# LOC100808837, NEDD8-activating enzyme E1 catalytic subunit, Glycine max

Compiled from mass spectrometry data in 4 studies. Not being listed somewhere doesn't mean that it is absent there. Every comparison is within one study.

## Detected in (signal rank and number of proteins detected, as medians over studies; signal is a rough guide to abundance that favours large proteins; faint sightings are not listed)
* root — #2400 of 5500 (1 study)
* leaf — #3100 of 7200 (1 study)
* alternative protein food — #2400 of 4300 (1 study)
* seed — #2300 of 3500 (1 study)